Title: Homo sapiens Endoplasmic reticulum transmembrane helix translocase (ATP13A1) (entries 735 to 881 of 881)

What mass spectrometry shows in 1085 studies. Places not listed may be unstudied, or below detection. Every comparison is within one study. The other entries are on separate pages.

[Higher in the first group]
- EBV infection (28 days) vs uninfected [primary B cells isolated from human peripheral blood and cultured]: 1.9-fold (n=3)
- adipogenic differentiation (14 days) vs undifferentiated [human bone marrow-derived mesenchymal stromal cells expanded in culture]: 2.4-fold (n=5)
- triple-negative breast tumor vs matched adjacent non-tumor tissue [surgically resected breast tissue from patients with triple-negative breast cancer]: 1.8-fold (n=9)
- colon tumour vs non-tumour mucosa [extracellular vesicles isolated from the interstitium of human colon tissue]: 1.7-fold (n=10)
- 30 days of differentiation vs undifferentiated stem cells [human neocortex-derived neuroepithelial stem cell cultures]: 1.8-fold (n=3)
- 60 days of differentiation vs undifferentiated stem cells [human neocortex-derived neuroepithelial stem cell cultures]: 2.1-fold (n=3)
- 120 days of differentiation vs undifferentiated stem cells [human neocortex-derived neuroepithelial stem cell cultures]: 1.7-fold (n=2)
- toxic epidermal necrolysis vs healthy skin [pan-cytokeratin-positive keratinocytes laser-microdissected from FFPE skin biopsies of people]: 2-fold (n=5)
- 5 µM FRB44 vs untreated [patient-derived GNS166 glioma stem cells cultured as adherent neural stem cell cultures]: 1.7-fold (n=4)
- 5 µM FRB56 vs untreated [patient-derived GNS166 glioma stem cells cultured as adherent neural stem cell cultures]: 1.6-fold (n=4)
- MRPS27 knockout vs wild type [human HEK293 cells]: 1.6-fold (n=4)
- day 20 of HC3X differentiation vs day 0 undifferentiated [human induced pluripotent stem cells undergoing hepatogenic differentiation]: 1.6-fold (n=4)
- PSTK knockout vs wild type [human HT-1080 cells]: 1.9-fold (n=5)
- PSTK knockout vs wild type, both treated with BSO [human HT-1080 cells]: 1.9-fold (n=5)
- ionizing radiation-induced senescence vs proliferating cells [human hTERT RPE-1 retinal pigment epithelial cells]: 1.9-fold (n=4)
- lesional vs non-lesional skin of psoriasis patients [laser-microdissected inner epidermis (excluding stratum corneum) of human skin biopsies]: 1.5-fold (n=8)
- TNFα and IL-1β stimulation (14 days) vs unstimulated [small extracellular vesicles from the supernatant of human iPSC-derived astrocytes]: 3.4-fold (n=5)
- day 7 of neuronal differentiation vs undifferentiated iPSCs [human KOLF2.1J iPSCs differentiated into neurons in culture]: 1.7-fold (n=5)
- day 14 of neuronal differentiation vs undifferentiated iPSCs [human KOLF2.1J iPSCs differentiated into neurons in culture]: 1.6-fold (n=5)
- day 21 of neuronal differentiation vs undifferentiated iPSCs [human KOLF2.1J iPSCs differentiated into neurons in culture]: 1.7-fold (n=5)
- day 28 of neuronal differentiation vs undifferentiated iPSCs [human KOLF2.1J iPSCs differentiated into neurons in culture]: 1.7-fold (n=5)
- day 5 vs day 3 of doxycycline-induced NGN3 differentiation [human NGN3-inducible iPSC-derived neurons (NGN3m line) differentiated in culture]: 1.6-fold (n=3)
- day 4 of differentiation vs day 0 iPSCs [human Ff-I01 iPSCs differentiated into hepatocyte-like cells in 2D culture]: 2.3-fold (n=2)
- day 7 of differentiation vs day 0 iPSCs [human Ff-I01 iPSCs differentiated into hepatocyte-like cells in 2D culture]: 2.7-fold (n=3)
- day 9 of differentiation vs day 0 iPSCs [human Ff-I01 iPSCs differentiated into hepatocyte-like cells in 2D culture]: 2.8-fold (n=3)
- day 11 of differentiation vs day 0 iPSCs [human Ff-I01 iPSCs differentiated into hepatocyte-like cells in 2D culture]: 3.1-fold (n=3); this study has 3 more such comparisons
- chronic BRAF-inhibitor resistant vs parental, both DMSO-treated [human K029A melanoma cells]: 1.4-fold (n=3)
- differentiation day 3 (72 h) vs proliferating myoblasts (day -1) [immortalized human KM155C25 skeletal muscle satellite cells]: 1.3-fold (n=3)
- differentiation day 4 (96 h) vs proliferating myoblasts (day -1) [immortalized human KM155C25 skeletal muscle satellite cells]: 1.4-fold (n=3)
- lymphocyte-rich hepatocellular carcinoma vs adjacent normal tissue [formalin-fixed paraffin-embedded liver tissue from patients with hepatocellular carcinoma]: 1.7-fold (n=13)
- apalutamide-resistant vs parental [human LNCaP prostate cancer cells grown as 3D organoids in matrix]: quantified only in Apalutamide-resistant 3D (n=4)
- LNCaP prostate cancer cells vs benign RWPE-1 cells, both in MEM [human LNCaP prostate cancer cells vs human RWPE-1 benign prostate epithelial cells]: 1.7-fold (n=3)
- M2 macrophages vs monocytes [monocyte-derived myeloid cells from healthy human blood donors vs monocytes from healthy human blood donors]: 1.9-fold (n=3)
- palbociclib (7 days) vs DMSO, in serum-containing medium [human MDA-MB-231 breast cancer cells]: 1.8-fold (n=2)
- palbociclib (7 days) vs DMSO, serum-free medium for the last 24 h [human MDA-MB-231 breast cancer cells]: 1.7-fold (n=3)
- day 59 duct-like organoids vs day 13 pancreatic progenitors [pancreatic cells differentiated in vitro from human embryonic stem cell line HUES8]: 1.7-fold (n=3)
- 500 nM brequinar (7 days) vs DMSO [human PaTu-8902 pancreatic cancer cells]: 1.3-fold (n=3)
- 5 uM brequinar (7 days) vs DMSO [human PaTu-8902 pancreatic cancer cells]: 1.3-fold (n=3)
- 5 uM brequinar (24 h) vs DMSO [human PaTu-8988T pancreatic cancer cells]: 1.3-fold (n=3)
- PC3 prostate cancer cells vs benign RWPE-1 cells, both in MEM [human PC3 prostate cancer cells vs human RWPE-1 benign prostate epithelial cells]: 2.7-fold (n=3)
- signet ring carcinoma cells vs non-cancerous epithelial cells [laser-microdissected cells from formalin-fixed prostate tissue of a patient with signet ring cell carcinoma]: 1.6-fold (n=3)
- day 8 vs day 0 of neuronal induction, 2D culture [human ReNcell neural stem cells differentiated into neurons]: 1.4-fold (n=2)
- day 18 vs day 0 of neuronal induction, 2D culture [human ReNcell neural stem cells differentiated into neurons]: 1.6-fold (n=2)
- day 8 vs day 0 of neuronal induction, 3D culture [human ReNcell neural stem cells differentiated into neurons]: 1.4-fold (n=2)
- day 18 vs day 0 of neuronal induction, 3D culture [human ReNcell neural stem cells differentiated into neurons]: 1.5-fold (n=2)
- retinoic acid in 10% FBS for 6 days vs undifferentiated [human SH-SY5Y neuroblastoma cells]: 3.1-fold (n=3)
- retinoic acid then retinoic acid plus TPA in 10% FBS for 6 days vs undifferentiated [human SH-SY5Y neuroblastoma cells]: 2.6-fold (n=3)
- retinoic acid in 3% FBS for 6 days vs undifferentiated [human SH-SY5Y neuroblastoma cells]: 2-fold (n=3)
- differentiation for 10 days vs undifferentiated, wild type [human SH-SY5Y neuroblastoma cells]: 1.7-fold (n=3)
- SW620 vs SW480 cells [human SW620 colorectal adenocarcinoma cells vs human SW480 colorectal adenocarcinoma cells]: 1.4-fold (n=3)
- PMA-differentiated M0 macrophages vs undifferentiated THP-1 monocytes [PMA-differentiated human THP-1 macrophages vs human THP-1 cells]: 2.1-fold (n=3)

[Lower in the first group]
- auranofin vs untreated control [human A375 melanoma cells]: 1.7-fold (n=3)
- CR-1-31-B (10 nM, 36 h) vs DMSO [BRAF-inhibitor-resistant human A375R melanoma cells selected with PLX4032]: 1.8-fold (n=4)
- BRAF-inhibitor-resistant A375R vs parental A375, both DMSO-treated [BRAF-inhibitor-resistant human A375R melanoma cells selected with PLX4032 vs human A375 melanoma cells]: 2.1-fold (n=4)
- BT-549 triple-negative breast cancer cells vs non-tumorigenic MCF-10A cells [human BT-549 breast cancer cells vs human MCF-10A breast epithelial cells]: 1.9-fold (n=9)
- 3D culture vs 2D culture [human C3A hepatocellular carcinoma cells]: 1.9-fold (n=3)
- 48 h after BCR stimulation vs before stimulation [primary chronic lymphocytic leukemia B cells from peripheral blood of patients, cultured ex vivo]: 1.7-fold (n=6)
- conversion into adipocyte-like cells vs non-converted fibroblasts [normal human dermal fibroblasts cultured in vitro]: 1.8-fold (n=6)
- 25 µM mitragynine (24 h) vs DMSO vehicle [human HT-29 colorectal adenocarcinoma cells]: 1.6-fold (n=5)
- day 4 vs day 0 of neuronal differentiation [H9 human embryonic stem cells differentiating into induced neurons by NGN2 induction]: 1.4-fold (n=2)
- day 6 vs day 0 of neuronal differentiation [H9 human embryonic stem cells differentiating into induced neurons by NGN2 induction]: 1.4-fold (n=2)
- RNF19B activation vs non-targeting control, both after CTL019 CAR-T cells [human JeKo-1 mantle cell lymphoma cells with CRISPR activation]: 1.7-fold (n=3)
- CL1-5 cell line vs CL1-0 cell line [membrane proteins from human lung adenocarcinoma cell lines]: 1.5-fold (n=3)
- miR-200c knockout vs wild type, both treated with 5 µM doxorubicin for 6 h [human MCF7 breast cancer cells]: quantified only in wild type (n=3)
- long-term estrogen-deprived (LTED) vs parental, both serum-starved and unstimulated [human MCF7 breast cancer cells]: 3.8-fold (n=3)
- tamoxifen-resistant (TAMR) vs parental, both serum-starved and unstimulated [human MCF7 breast cancer cells]: 1.8-fold (n=3)
- long-term estrogen-deprived (LTED) cells in their own estrogen-free medium vs parental cells in normal medium [human MCF7 breast cancer cells]: 3.2-fold (n=3)
- tamoxifen-resistant (TAMR) cells with 4-hydroxytamoxifen vs parental cells in normal medium [human MCF7 breast cancer cells]: 1.9-fold (n=3)
- long-term estrogen deprivation vs parental regular medium [human MCF7 breast cancer cells]: 3.3-fold (n=3)
- MDA-MB-231 triple-negative breast cancer cells vs non-tumorigenic MCF-10A cells [human MDA-MB-231 breast cancer cells vs human MCF-10A breast epithelial cells]: 6.6-fold (n=9)
- pancreatoblastoma vs normal [formalin-fixed paraffin-embedded pancreas tissue from people]: 1.6-fold (n=9)
- pancreatic ductal adenocarcinoma vs normal [formalin-fixed paraffin-embedded pancreas tissue from people]: 1.7-fold (n=9)
- vemurafenib-resistant vs vemurafenib-sensitive parental cells [human RKO colon carcinoma cells]: 1.6-fold (n=7)
- 32 °C vs 37 °C in non-silencing control cells [human U-2 OS osteosarcoma cells]: 1.5-fold (n=4)

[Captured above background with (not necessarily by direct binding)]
- CAR-BirA BioID vs control construct [streptavidin pull-downs from human 16HBE bronchial epithelial cells]: 21-fold (n=4)
- HA-SARS-CoV-2 NSP6 pull-down vs control pull-down [anti-HA pull-downs from human A549 cells expressing HA-tagged viral proteins]: quantified only in SARS2 NSP6 (n=4)
- TXNDC15-GFP pull-down vs control IP [GFP pull-downs from human cultured epithelial cells]: 34-fold (n=2)
- x-alk-IAA probe with UV vs without UV [neutravidin pull-downs of clicked probe-labeled proteins from human epithelial cancer cells]: 7.3-fold (n=4)
- x-alk-TA probe with UV vs without UV [neutravidin pull-downs of clicked probe-labeled proteins from human epithelial cancer cells]: 3.9-fold (n=4)
- anti-Protrudin immunoprecipitation vs no-antibody control [immunoprecipitates from DSP-crosslinked human HCT116 cells]: 5-fold (n=3)
- Kir2.1 Δ314-315 mutant BioID vs transmembrane control BioID [BirA*-FLAG bait BioID streptavidin pull-downs from human Flp-In T-REx 293 cells]: quantified only in Kir2.1 mutant (n=3)
- GFP-METTL9 pull-down vs GFP alone [GFP-Trap pull-downs from human HEK-293 T-REx Flp-In cells]: 4.3-fold (n=3)
- GFP-FIP200 pull-down vs GFP alone, complete medium [GFP-Trap pull-downs from doxycycline-induced human Flp-In T-REx 293 cells]: 2.7-fold (n=3)
- BmTyr with Cu labeling vs untransfected [human HEK293T cells, nucleus proximity-labeling samples]: quantified only in BmTyr Cu (n=3)
- FAM134C homodimer pull-down vs Venus fragments alone [anti-GFP pull-downs from human HEK293T cells transiently expressing split-Venus fragments]: quantified only in FAM134C homodimer (n=3)
- FAM134B BiCAP pull-down vs control vector pull-down [anti-GFP BiCAP pull-downs from human HEK293T cells co-expressing V1 and V2 constructs]: 48-fold (n=3)
- FAM134B BiCAP pull-down vs control vector pull-down, both with Torin 1 [anti-GFP BiCAP pull-downs from human HEK293T cells co-expressing V1 and V2 constructs]: 63-fold (n=3)
- GPER1-APEX2 proximity labelling vs APEX2-NES control [streptavidin pull-downs of biotinylated proteins from human HEK293T cells transiently expressing APEX2 fusion proteins]: 3-fold (n=3)
- GPER1-APEX2 with estradiol vs APEX2-NES control [streptavidin pull-downs of biotinylated proteins from human HEK293T cells transiently expressing APEX2 fusion proteins]: 3.3-fold (n=3)
- PLD3-FLAG pull-down vs untagged PLD3 control [anti-FLAG pull-downs from human HEK293T cells co-expressing PLD3 and FICD]: quantified only in PLD3-FLAG bait (n=3)
- TOMM22-FLAG pull-down vs empty vector pull-down [anti-FLAG pull-downs from mitochondria of human HEK293T cells]: 2.4-fold (n=4)
- APEX2-lamin A fusion vs free APEX2 [streptavidin pull-downs of biotinylated proteins from live human HEK293T cells expressing APEX2 constructs]: 2.4-fold (n=4)
- ER-tag anti-HA IP vs control-tag IP [human HEK293T cells expressing EMC3-mScarlet epitope-tag constructs]: 480-fold (n=3)
- PRICKLE2 miniTurboID vs miniTurboID alone [streptavidin pull-downs of biotinylated proteins from human HEK293 T-REx cells expressing miniTurboID-V5]: 7.2-fold (n=5)
- PRICKLE3 miniTurboID vs miniTurboID alone [streptavidin pull-downs of biotinylated proteins from human HEK293 T-REx cells expressing miniTurboID-V5]: 3.9-fold (n=5)
- mEGFP-SEC22B pull-down vs mEGFP alone pull-down [GFP-Trap pull-downs from lentivirally transduced human HUVECs]: 44-fold (n=3)
- GFP-TSPN6 pull-down vs GFP alone [anti-GFP pull-downs from human MCF-7 cells overexpressing GFP-tagged proteins vs anti-GFP pull-downs from human MCF-7 cells overexpressing GFP]: quantified only in GFP-TSPN6 (n=4)
- IFNAR2-TurboID vs Lyn11-GFP-TurboID, no IFN-α2 [streptavidin pull-downs of biotinylated proteins from human MRC-5/hTERT lung fibroblasts expressing TurboID fusions]: quantified only in IFNAR2 0 min (n=3)
- APEX2-CCNF biotinylation with biotin-phenol vs without biotin-phenol [streptavidin pull-downs from human SH-SY5Y cells stably expressing myc-APEX2-CCNF]: 4.5-fold (n=3)
- probe 1 vs Navtemadlin alone without probe [streptavidin-enriched proteins from human SJSA-1 cells photo-crosslinked with clickable probes]: quantified only in Probe 1 (n=4)
- probe 2 vs Navtemadlin alone without probe [streptavidin-enriched proteins from human SJSA-1 cells photo-crosslinked with clickable probes]: quantified only in Probe 2 (n=4)
- OB-b3 probe (1 µM) vs null probe (20 µM) [biotin-azide Neutravidin pull-downs of photo-crosslinked probe-labelled proteins from human SJSA-1 cells]: quantified only in OB-b3 probe (n=4)
- OP-1 probe (10 µM) vs null probe (20 µM) [biotin-azide Neutravidin pull-downs of photo-crosslinked probe-labelled proteins from human SJSA-1 cells]: quantified only in OP-1 probe (n=4)
- PP-2 probe (5 µM) vs null probe (20 µM) [biotin-azide Neutravidin pull-downs of photo-crosslinked probe-labelled proteins from human SJSA-1 cells]: quantified only in PP-2 probe (n=4)
- OB-b3 probe vs parent compound OB-b alone [streptavidin-type (NeutrAvidin) enrichment of probe-labelled proteins from human SJSA-1 cells]: quantified only in probe (n=4)
- probe PP-2 vs parent compound without probe [biotin-neutravidin enrichments of photo-crosslinked, clicked proteins from human SJSA-1 osteosarcoma cells]: quantified only in probe (n=4)
- NS2A BioID vs negative control [BioID proximity-labelled proteins from human T-REx HEK293 cells]: 18-fold (n=3)
- NS2B BioID vs negative control [BioID proximity-labelled proteins from human T-REx HEK293 cells]: 23-fold (n=4)
- NS4A BioID vs negative control [BioID proximity-labelled proteins from human T-REx HEK293 cells]: 50-fold (n=4)
- NS4B BioID vs negative control [BioID proximity-labelled proteins from human T-REx HEK293 cells]: 27-fold (n=4)
- GFP-FAM134B pull-down vs GFP alone [anti-GFP pull-downs from human U2OS cells]: quantified only in FAM134B DMSO (n=3)

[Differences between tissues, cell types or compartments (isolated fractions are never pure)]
- density fraction 7 (mitochondria-enriched EVs) vs fraction 4 (endo-lysosomal-enriched EVs) [extracellular vesicles isolated by density gradient from postmortem brain tissue of individuals with Alzheimer's disease]: 1.6-fold higher (n=8)
- milk fat globule membrane fraction vs intact milk fat globules [washed milk fat globules from human breast milk]: 6-fold higher (n=12)
- immune-enriched vs tumor-enriched cellular neighborhood [archival FFPE triple-negative breast cancer tissue, laser-microdissected cellular neighborhoods]: 1.5-fold higher (n=4)
- membrane/organelle fraction vs cytosol, resting cells [Homo sapiens CD4+ T cells]: 3.6-fold higher (n=3)
- isolated cerebral vessels vs bulk cortical tissue [cortical brain tissue of healthy adult humans]: 3.3-fold higher (n=4)
- fibroblasts vs embryonic stem cells [Homo sapiens]: 1.6-fold higher (n=3)
- plasma membrane vs crude membrane in hCMEC/D3 cells [Homo sapiens hCMEC/D3 cells]: 2-fold lower (n=3)
- microsomes vs cell lysate [human HEK293T cells expressing cleavable epitope-tagged REEP5]: 2.1-fold higher (n=3)
- microsomes vs cell lysate [human HEK293T cells expressing cleavable epitope-tagged SEC61b]: 2-fold higher (n=3)
- hepatic stellate cells vs hepatocytes [Homo sapiens]: 3.1-fold higher (n=3)
- HepG2 cells vs PH5CH hepatocytes [Homo sapiens]: 2-fold higher (n=3)
- HT-29 cells vs iPSCs [Homo sapiens]: 1.6-fold lower (n=3)
- hiPS cells vs HEK293 cells, both carrying inducible KRAB-dCas9 [Homo sapiens]: 2.3-fold higher (n=3)
- KURAMOCHI vs OVSAHO cells [Homo sapiens]: 3.2-fold lower (n=6)
- KURAMOCHI vs CAOV3 cells [Homo sapiens]: 2.1-fold lower (n=6)
- low-density vs normal-density neutrophils, both from G-CSF-treated donors [Homo sapiens]: 3.7-fold higher (n=6)
- MoVes vs small EVs [extracellular vesicles from human MDA-MB-231 breast cancer cells]: 19-fold higher (n=3)
- stroma vs tumor epithelium [Homo sapiens]: 1.5-fold lower (n=15)
- extruded nanovesicles vs whole cell lysate [Homo sapiens trophectoderm stem cells]: 3-fold higher (n=5)
- whole adipose tissue vs stromal vascular fraction [Homo sapiens]: 1.8-fold lower (n=7)

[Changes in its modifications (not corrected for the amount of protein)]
- S899 phosphorylation (Q9HD20): SARS-CoV-2 infection (24 h) vs mock [human A549-ACE2 cells]: 2.3-fold lower (n=3)
- S899 phosphorylation (Q9HD20): monkeypox virus infection (24 h) vs mock [human foreskin fibroblast HFF-1 cells]: 1.9-fold lower (n=5)
- S899 phosphorylation (Q9HD20): cisplatin for 24 h vs untreated, V5-CT45 cells [human OVCAR5 ovarian cancer cells]: 1.6-fold lower (n=4)
- S899 phosphorylation (Q9HD20): USP7 inhibitor (2 h) vs untreated [human retinal pigment epithelial cells]: 1.4-fold lower (n=3)
- S899 phosphorylation (Q9HD20): USP7 inhibitor (4 h) vs untreated [human retinal pigment epithelial cells]: 1.4-fold lower (n=2)
- S899 phosphorylation (Q9HD20): differentiated adipocytes (solvent) vs preadipocytes [differentiated human SGBS adipocytes at day 12 vs human SGBS preadipocytes]: quantified only in solvent (n=4)
- S899 phosphorylation (Q9HD20): hypoxia and glucose deprivation vs normoxia and glucose-replete [human T24 bladder cancer cells]: 2.3-fold lower (n=3)
- S903 phosphorylation (Q9HD20): HBSS starvation (1 h) vs fed DMEM [human A549 cells]: 1.7-fold lower (n=6)
- S903 phosphorylation (Q9HD20): 30 min anti-IgM stimulation vs unstimulated, both with DMSO solvent [human BL-2 Burkitt lymphoma cells]: 1.7-fold higher (n=2)
- S903 phosphorylation (Q9HD20): 10% serum (10 min) vs untreated [human cardiac myocytes (HCM) in culture]: 21-fold higher (n=4)
- S935 phosphorylation (Q9HD20): glucagon vs vehicle [human hepatocellular carcinoma cells, phosphopeptide-enriched]: 4.4-fold higher (n=4)
- S935 phosphorylation (Q9HD20): MRTX1257 (24 h) vs DMSO [human MIA PaCa-2 pancreatic cancer cells]: 1.5-fold higher (n=4)
- Y179 phosphorylation (Q9HD20): regorafenib, selumetinib, vemurafenib and GDC-0994 combination vs vehicle [human SW620 colorectal carcinoma cells]: 2.2-fold higher (n=2)
- Y181 phosphorylation (Q9HD20): regorafenib, selumetinib, vemurafenib and GDC-0994 combination vs vehicle [human SW620 colorectal carcinoma cells]: 2.2-fold higher (n=2)
- Y413 phosphorylation (Q9HD20): regorafenib, selumetinib, vemurafenib and GDC-0994 combination vs vehicle [human SW620 colorectal carcinoma cells]: 2.4-fold higher (n=2)
- Y639 phosphorylation (Q9HD20): DYRK1B-SFB overexpression (doxycycline, 36 h) vs DYRK1B control line [human RPE1 epithelial cells]: 1.4-fold higher (n=2)